**NUMB Protein numb homolog, Homo sapiens [P49757] (entries 1 to 230 of 692)**

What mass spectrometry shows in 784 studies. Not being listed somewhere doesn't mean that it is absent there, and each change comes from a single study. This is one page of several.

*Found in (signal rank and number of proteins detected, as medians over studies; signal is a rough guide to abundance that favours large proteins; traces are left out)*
- sensorimotor cortex: no. 540 of 3200 (1 study)
- middle temporal gyrus: no. 570 of 3200 (1 study)
- U-87 MG cells: no. 1100 of 7900 (2 studies, 690 to 1400)
- A431 cells: no. 1100 of 8000 (2 studies, 1100 to 1200)
- cultured adipocytes: no. 1000 of 6000 (1 study)
- bone marrow-derived mesenchymal stromal cells: no. 360 of 650 (1 study)
- pancreatic stroma: no. 1100 of 5300 (1 study)
- N/TERT-1 keratinocytes: no. 1300 of 6900 (1 study)
- EA.hy926 cells: no. 1400 of 7900 (2 studies, 1100 to 1700)
- HK-2 cells (Homo sapiens with Severe acute respiratory syndrome coronavirus 2): no. 1000 of 4300 (1 study)
- OPM-2 cells: no. 1600 of 8100 (1 study)
- endothelial colony forming cells: no. 1600 of 8300 (1 study)
- LPS141 cells: no. 1500 of 6600 (1 study)
- exocrine pancreas parenchyma: no. 1400 of 5900 (1 study)
- bronchial epithelial cells (Homo sapiens with Severe acute respiratory syndrome coronavirus 2): no. 1400 of 5400 (1 study)
- bronchial epithelial cells: no. 1400 of 5500 (1 study)
- intermediate monocytes: no. 1200 of 4100 (1 study)
- PSN1 cells: no. 1800 of 8900 (1 study)
- myotubes: no. 1300 of 4800 (1 study)
- liver endothelial cells: no. 1800 of 8400 (1 study)
- SKOV3-IP1 cells: no. 1600 of 6300 (1 study)
- bronchial epithelial cells (Homo sapiens with Severe acute respiratory syndrome-related coronavirus): no. 1500 of 5400 (1 study)
- lung endothelial cells: no. 1900 of 8500 (1 study)
- pancreatic cancer cell lines: no. 1200 of 3500 (1 study)
- coronary artery endothelial cells: no. 1400 of 4700 (3 studies, 1100 to 1800)
- dentate gyrus: no. 1400 of 4900 (1 study)
- cardiac endothelial cells: no. 1900 of 8400 (1 study)
- MFM223 and MDA-MB-231 cells: no. 1700 of 6900 (1 study)
- kidney endothelial cells: no. 1900 of 8500 (1 study)
- induced hepatocytes: no. 1600 of 5900 (1 study)
- THP-1 macrophages (Homo sapiens with Vaccinia virus): no. 1800 of 7200 (1 study)
- AC16 cells (Homo sapiens with Severe acute respiratory syndrome coronavirus 2): no. 1400 of 4400 (1 study)
- SK-OV-3 cells: no. 1300 of 3900 (5 studies, 920 to 2000)
- metastatic pancreatic ductal adenocarcinoma tumor: no. 1800 of 7000 (1 study)
- skin tumor: no. 1700 of 6500 (1 study)
- BEAS-2B cells: no. 1600 of 5100 (2 studies, 1200 to 1900)
- kidney tubules: no. 1500 of 5000 (1 study)
- BT-20 cells: no. 2000 of 8100 (1 study)
- endothelial cells: no. 1400 of 4300 (1 study)
- mesenchymal stem cells: no. 1800 of 6900 (2 studies, 1700 to 2000)
- CA1 region of hippocampus: no. 1600 of 5300 (1 study)
- fibroblasts: no. 1800 of 6800 (5 studies, 1500 to 2600)
- blood outgrowth endothelial cells: no. 2000 of 8300 (1 study)
- colon goblet cells: no. 1900 of 6800 (1 study)
- NCI-H1975 cells: no. 2000 of 7900 (1 study)
- monocytes: no. 1300 of 3400 (2 studies, 1200 to 1500)
- Panc 10.05 cells: no. 1700 of 5500 (1 study)
- SCC13 cells: no. 1500 of 4400 (1 study)
- brain endothelial cells: no. 2100 of 8500 (1 study)
- blood neutrophils: no. 1400 of 3800 (9 studies, middle half 1200 to 1500)
- KM12 cells: no. 1700 of 5500 (2 studies, 1400 to 2000)
- A431/CCKBR cells: no. 1400 of 3500 (1 study)
- RERF-LC-KJ cells: no. 1300 of 3300 (1 study)
- dermal microvascular endothelial cells: no. 1900 of 6700 (2 studies, 1500 to 2400)
- colon organoids: no. 2000 of 7500 (1 study)
- BLM cells: no. 2100 of 7700 (1 study)
- DU145 cells: no. 1900 of 6200 (2 studies, 1800 to 1900)
- A549-hACE2 cells: no. 1900 of 6700 (1 study)
- epithelial cells: no. 1300 of 2900 (1 study)
- THP-1 macrophages: no. 1700 of 5200 (8 studies, middle half 1400 to 2200)
- A549 cells (Homo sapiens with Simian adenovirus Y25 with Severe acute respiratory syndrome coronavirus 2): no. 1900 of 6400 (1 study)
- intestinal organoid monolayers (Homo sapiens with microbial community): no. 1900 of 6300 (1 study)
- cancer-associated fibroblasts: no. 2000 of 6700 (2 studies, 1800 to 2100)
- A549-hACE2 cells (Homo sapiens with Severe acute respiratory syndrome coronavirus 2): no. 2000 of 6700 (1 study)
- MRC-5 cells: no. 1900 of 5900 (1 study)
- VL-17A cells: no. 1900 of 6100 (1 study)
- microglia: no. 2100 of 7200 (1 study)
- HCA2 fibroblasts: no. 1100 of 2000 (1 study)
- granulosa cells: no. 1900 of 5700 (1 study)
- MRC-5 cells (Homo sapiens with Simian adenovirus Y25 with Severe acute respiratory syndrome coronavirus 2): no. 1900 of 5900 (1 study)
- HPAF-II cells: no. 1700 of 4900 (1 study)
- ABC-1 cells: no. 1400 of 3300 (1 study)
- Calu-3 cells (Homo sapiens with Severe acute respiratory syndrome coronavirus 2): no. 2200 of 7400 (3 studies, 2000 to 2400)
- THP-1 cells (Homo sapiens with Mycobacterium marinum): no. 1400 of 3100 (1 study)
- HUVEC: no. 2000 of 6500 (5 studies, 1900 to 3900)
- iPSC-derived astrocytes (Homo sapiens with JC polyomavirus): no. 2200 of 7600 (1 study)
- iPSC-derived astrocytes: no. 2100 of 6900 (3 studies, 1700 to 2200)
- lung: no. 2200 of 7300 (4 studies, 1700 to 3200)
- monocyte-derived macrophages: no. 1900 of 5700 (7 studies, 1500 to 2800)
- SNU-387 cells: no. 2000 of 6300 (2 studies, 1800 to 2200)
- Calu-3 cells: no. 2200 of 7400 (2 studies, 2000 to 2400)
- MDA-MB-468 cells: no. 2400 of 8800 (2 studies, 2200 to 2600)
- HFF-1 cells: no. 2200 of 7200 (2 studies, 1900 to 2500)
- HFFF-TERT fibroblasts (Homo sapiens with human cytomegalovirus): no. 2000 of 5800 (1 study)
- KM12L4a cells: no. 2000 of 5600 (1 study)
- SCC-25 cells: no. 1500 of 3300 (1 study)
- SK-N-SH cells (Homo sapiens with Severe acute respiratory syndrome coronavirus 2): no. 1800 of 4600 (1 study)
- A549-ACE2 cells (Homo sapiens with Severe acute respiratory syndrome-related coronavirus): no. 2000 of 5700 (1 study)
- skeletal muscle fibers: no. 1500 of 3200 (1 study)
- JHOC-5 cells: no. 2200 of 6900 (2 studies)
- WI-38 cells: no. 1300 of 2500 (1 study)
- aortic endothelial cells: no. 2100 of 6100 (2 studies, 1900 to 2300)
- intestine: no. 1200 of 2200 (1 study)
- HLE-B3 cells: no. 1800 of 4600 (1 study)
- iPSC-derived cardiomyocytes: no. 2500 of 8800 (2 studies, 2100 to 2800)
- glioblastoma: no. 2400 of 8300 (2 studies, 1800 to 3100)
- LS180 cells: no. 2800 of 11000 (1 study)
- cardiac fibroblasts: no. 1700 of 3900 (1 study)
- Capan-2 cells: no. 1900 of 4900 (1 study)
- 143B cells: no. 1800 of 4500 (1 study)
- SK-MEL-28 cells: no. 2800 of 11000 (1 study)
- iPSC-derived macrophages: no. 1800 of 4500 (4 studies, 1800 to 2700)
- BE(2)-C cells: no. 2400 of 7400 (1 study)
- KM12SM cells: no. 2200 of 6700 (1 study)
- liver sinusoidal endothelial cells: no. 2300 of 6800 (1 study)
- ARPE-19 cells: no. 2500 of 8300 (1 study)
- ERα-CALUX cells: no. 1900 of 4700 (1 study)
- PC-3 cells: no. 2200 of 6400 (9 studies, middle half 2100 to 2400)
- AC16 cells: no. 2200 of 6500 (2 studies, 2000 to 2400)
- AGS cells: no. 2000 of 5300 (3 studies, 1700 to 2700)
- soleus muscle: no. 2100 of 5800 (1 study)
- dermal fibroblasts: no. 2100 of 5800 (7 studies, 1300 to 2700)
- cervical squamous cell carcinoma cells: no. 2200 of 6300 (1 study)
- AsPC-1 cells: no. 2000 of 5300 (2 studies, 1900 to 2100)
- GSC456 glioblastoma stem cells: no. 2300 of 7000 (1 study)
- skin fibroblasts: no. 1800 of 4400 (5 studies, 1300 to 2600)
- A549 cells: no. 2300 of 6700 (22 studies, middle half 1900 to 2800)
- NCI-H292 cells: no. 2200 of 6000 (1 study)
- A549-ACE2 cells (Homo sapiens with Severe acute respiratory syndrome coronavirus 2): no. 2100 of 5700 (3 studies, 2100 to 3600)
- fibroblasts (Homo sapiens with Murine respirovirus): no. 2400 of 7300 (1 study)
- articular chondrocytes: no. 2400 of 7200 (1 study)
- temporal cortex: no. 1900 of 4800 (2 studies, 1600 to 2300)
- T24 cells: no. 2500 of 7700 (2 studies, 2000 to 3000)
- placenta barrier model: no. 2400 of 7000 (1 study)
- SNU-C5 cells (Homo sapiens with Escherichia coli): no. 2700 of 9100 (1 study)
- A549-ACE2 cells: no. 2100 of 5700 (3 studies, 2000 to 3500)
- foreskin fibroblasts: no. 2400 of 7200 (1 study)
- cancer cell lines: no. 2400 of 6900 (2 studies, 2200 to 2500)
- gastric cancer cell lines: no. 2500 of 7500 (1 study)
- HSC-6 cells: no. 1600 of 3200 (1 study)
- neutrophils: no. 1600 of 2900 (5 studies, 820 to 2400)
- perirhinal cortex: no. 2000 of 4900 (1 study)
- MCF10A cells: no. 2400 of 6800 (6 studies, 1900 to 2900)
- femoral artery: no. 1800 of 3600 (1 study)
- LX-2 cells: no. 2500 of 7300 (2 studies)
- H1299 cells: no. 2500 of 7300 (3 studies, 2300 to 2600)
- PL45 cells: no. 1400 of 2500 (1 study)
- dermal lymphatic endothelial cells: no. 2000 of 4600 (1 study)
- MIA PaCa-2 cells: no. 2300 of 6100 (8 studies, middle half 2200 to 2300)
- BxPC-3 cells: no. 1700 of 3400 (2 studies)
- SNU-C5 cells: no. 2600 of 8000 (1 study)
- Flp-In 293 cells: no. 2600 of 7700 (1 study)
- platelets: no. 1700 of 3500 (4 studies, 1500 to 2200)
- A-498 cells: no. 2500 of 7400 (1 study)
- luminal progenitor cells: no. 2300 of 5800 (1 study)
- U2OS cells: no. 2400 of 6500 (14 studies, middle half 2100 to 3000)
- LNCaP AI cells: no. 2400 of 6700 (1 study)
- BJ-5ta cells: no. 2400 of 6400 (1 study)
- 3D bone model: no. 1700 of 3300 (1 study)
- trophoblast stem cells: no. 2200 of 5200 (2 studies, 2100 to 2200)
- LP-1 cells: no. 2700 of 8100 (1 study)
- HT-29 cells: no. 2900 of 9100 (3 studies, 1900 to 2900)
- kidney tubular epithelial cells: no. 2900 of 9200 (1 study)
- bone marrow mesenchymal stromal cells: no. 2100 of 4800 (2 studies, 1700 to 2400)
- hCMEC/D3 cells: no. 2200 of 5500 (2 studies, 1900 to 2600)
- LS1034 cells: no. 2700 of 7900 (1 study)
- bone marrow plasma cells: no. 2000 of 4400 (2 studies, 1200 to 2800)
- 2-cell embryo: no. 2400 of 6100 (1 study)
- 451Lu cells: no. 1900 of 4000 (1 study)
- limbal epithelial stem cells: no. 2000 of 4100 (1 study)
- synovial fibroblasts: no. 2400 of 6000 (1 study)
- placental villi (Homo sapiens with Zika virus): no. 1700 of 3200 (1 study)
- SW480 cells: no. 2600 of 7400 (6 studies, 2200 to 3500)
- HFFF-TERT fibroblasts (Homo sapiens with Human betaherpesvirus 5): no. 2600 of 7000 (2 studies, 2400 to 2800)
- trophectoderm-like cells: no. 2900 of 8600 (1 study)
- Huh7 cells (Homo sapiens with SARS coronavirus): no. 2500 of 6500 (1 study)
- KYSE-270 cells: no. 2800 of 8300 (1 study)
- QH cells: no. 1800 of 3500 (1 study)
- A549 cells (Homo sapiens with Influenza A virus): no. 2900 of 8600 (3 studies, 1700 to 3500)
- midbrain organoids: no. 2500 of 6300 (1 study)
- brain microvascular endothelial cells: no. 2200 of 5100 (4 studies, 1700 to 2600)
- H1944 cells: no. 1600 of 2700 (1 study)
- LM2 cells: no. 2700 of 7400 (1 study)
- adrenal gland: no. 2600 of 6900 (2 studies, 2600 to 2700)
- enteroids: no. 2500 of 6300 (1 study)
- colorectal adenoma: no. 2300 of 5200 (2 studies, 2000 to 2500)
- NCI-H1568 cells: no. 2700 of 7200 (1 study)
- pancreatic tumor: no. 2900 of 8200 (2 studies, 2100 to 3600)
- KM12C cells: no. 2600 of 6800 (1 study)
- lung microvascular endothelial cells: no. 2100 of 4600 (1 study)
- MCF-7 cells: no. 2600 of 6900 (15 studies, middle half 2200 to 3100)
- HPAC cells: no. 2500 of 6100 (1 study)
- OCI-AML3 cells: no. 2500 of 6000 (1 study)
- hTERT RPE-1 cells: no. 2700 of 7100 (3 studies, 2300 to 2900)
- cholangiocytes: no. 2800 of 7500 (1 study)
- urothelial cells: no. 2800 of 7500 (1 study)
- meibomian gland carcinoma cells: no. 2000 of 3800 (1 study)
- transplanted colon organoids: no. 2200 of 4700 (1 study)
- bladder cancer cell lines: no. 2200 of 4900 (1 study)
- iPSC-derived cardioids: no. 2200 of 4600 (1 study)
- KGN cells: no. 2200 of 4600 (2 studies, 2000 to 2300)
- MV4-11 cells: no. 2700 of 7000 (4 studies, 2300 to 3200)
- SiHa cells (Homo sapiens with Human papillomavirus type 16): no. 2000 of 3900 (1 study)
- IMR-90 cells: no. 2800 of 7500 (1 study)
- hESC-derived organoids: no. 2700 of 7200 (1 study)
- urothelial cells (Homo sapiens with BK polyomavirus): no. 2800 of 7500 (1 study)
- HK-2 cells: no. 2200 of 4600 (2 studies, 1700 to 2600)
- patient-derived tumoroids: no. 2600 of 6600 (1 study)
- jejunal enterocytes: no. 2500 of 6200 (1 study)
- blood platelets: no. 2100 of 4100 (1 study)
- low-grade serous ovarian carcinoma cell lines: no. 2400 of 5500 (1 study)
- Ishikawa cells: no. 2700 of 6800 (1 study)
- occipital cortex: no. 2000 of 3800 (1 study)
- SU.86.86 cells: no. 2900 of 7900 (1 study)
- pancreatic cancer cells: no. 2800 of 7000 (2 studies, 2700 to 2800)
- thoracic aorta: no. 2700 of 6800 (1 study)
- HBEC3-KT cells: no. 2200 of 4600 (1 study)
- SK-N-BE(2) cells: no. 2700 of 6600 (2 studies, 2300 to 3100)
- Huh7 cells (Homo sapiens with MERS coronavirus): no. 2700 of 6900 (1 study)
- mesangial cells: no. 2700 of 6800 (1 study)
- kidney: no. 2400 of 5400 (2 studies, 2200 to 2700)
- Caco-2 cells (Homo sapiens with Severe acute respiratory syndrome coronavirus 2): no. 2300 of 5100 (4 studies, 2200 to 2900)
- GP2d cells: no. 2600 of 6200 (1 study)
- placental villi: no. 1900 of 3200 (1 study)
- hepatic stellate cells: no. 2600 of 6400 (1 study)
- KG-1a cells: no. 2500 of 6000 (1 study)
- DLD-1 cells: no. 2900 of 7800 (4 studies, 1700 to 3900)
- umbilical vein endothelial cells: no. 2500 of 5900 (3 studies, 2500 to 3700)
- SD-1 cells: no. 2500 of 5700 (1 study)
- MCF7 and T47D cells: no. 2800 of 7400 (1 study)
- valve interstitial cells: no. 2900 of 7600 (1 study)
- ACH-3P cells: no. 1700 of 2600 (1 study)
- frontal cortex: no. 2100 of 4100 (3 studies, 1900 to 2500)
- K562 cells: no. 2800 of 6900 (17 studies, middle half 2400 to 3500)
- organotypic epidermis: no. 2700 of 6700 (1 study)
- induced pluripotent stem cells: no. 2900 of 7800 (11 studies, middle half 2700 to 3400)
- MDA-MB-231 cells: no. 2400 of 5100 (25 studies, middle half 1900 to 2600)
- iPSC-derived cardiomyocyte differentiation culture: no. 2200 of 4400 (1 study)
- HBLAK cells: no. 1600 of 2400 (1 study)
- fibroblasts (Homo sapiens with Human betaherpesvirus 5): no. 2800 of 6900 (1 study)